# Small molecules in bloomy-rind cheeses

Soft cheeses with a white mould rind were extracted with ethanol. The extracts were analysed by reversed-phase liquid chromatography and tandem mass spectrometry in positive ion mode. Compounds were named by matching fragment spectra to reference libraries, so the list covers only a small part of what the cheese contains.

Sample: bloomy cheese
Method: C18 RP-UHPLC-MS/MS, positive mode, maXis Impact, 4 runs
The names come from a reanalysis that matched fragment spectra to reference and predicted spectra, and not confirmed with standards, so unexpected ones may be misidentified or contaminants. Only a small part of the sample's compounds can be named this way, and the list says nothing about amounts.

Tyrosyl-proline  found in 4 of 4 runs
Histidine  found in 3 of 4 runs
Glu-Val-Phe  found in 2 of 4 runs
N,N'-Diacetylcadaverine  found in 2 of 4 runs
Valylproline  found in 2 of 4 runs

Most names are short peptides such as tyrosyl-proline, valylproline and Glu-Val-Phe, which fits the breakdown of milk caseins during ripening. N,N'-diacetylcadaverine is an acetylated form of cadaverine, a diamine that microbes make from lysine in aged cheese.